Mus musculus Creb3l3, Cyclic AMP-responsive element-binding protein 3-like protein 3 [Q91XE9]

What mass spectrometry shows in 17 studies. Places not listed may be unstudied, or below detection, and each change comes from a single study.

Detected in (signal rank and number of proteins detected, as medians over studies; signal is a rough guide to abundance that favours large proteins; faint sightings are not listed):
- blood serum  no. 460 of 950 (2 studies, 350 to 570)
- blood plasma  no. 1500 of 2400 (1 study)
- liver  no. 3900 of 6400 (12 studies, middle half 3700 to 4700)

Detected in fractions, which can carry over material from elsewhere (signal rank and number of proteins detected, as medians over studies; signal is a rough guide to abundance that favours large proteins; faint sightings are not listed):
- blood serum, VLDL  no. 270 of 960 (1 study)

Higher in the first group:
- CDAHFD vs regular chow [liver of mice]: 1.6× (n=6)

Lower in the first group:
- adenine-induced chronic kidney disease vs control diet, both vehicle-treated [blood serum of adult male C57BL/6JCrl mice]: 4.2× (n=5)
- hepatocyte Tsc1 knockout vs wild type [livers of adult female mice after 24 h fasting]: 1.3× (n=4)
- hepatocyte Tsc1 knockout with RagA GTP vs wild type [livers of adult female mice after 24 h fasting]: 1.9× (n=4)
- 24 h 2D culture of primary hepatocytes vs whole liver [primary hepatocytes isolated from liver of adult male C57BL/6NTac mice and 2D-cultured vs liver of adult male C57BL/6NTac mice]: quantified only in Liver (n=8)